RECQL, ATP-dependent DNA helicase, Gallus gallus [F1NPI7]

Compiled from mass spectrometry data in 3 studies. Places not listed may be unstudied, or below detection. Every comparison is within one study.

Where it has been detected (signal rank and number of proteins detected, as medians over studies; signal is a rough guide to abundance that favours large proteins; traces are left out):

• DT40 cells	no. 1900 of 6100 (1 study)
• chondrogenic micromass culture	no. 3500 of 5900 (1 study)
• bursa of Fabricius (Gallus gallus with Reticuloendotheliosis virus)	no. 3700 of 5600 (1 study)

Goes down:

• chondrogenic micromass cultures from chicken embryonic limb bud chondroprogenitor cells; day 15 vs day 1 of chondrogenic culture: 2-fold (n=3)
• chondrogenic micromass cultures from chicken embryonic limb bud chondroprogenitor cells; day 6 vs day 1 of chondrogenic culture: 1.5-fold (n=3)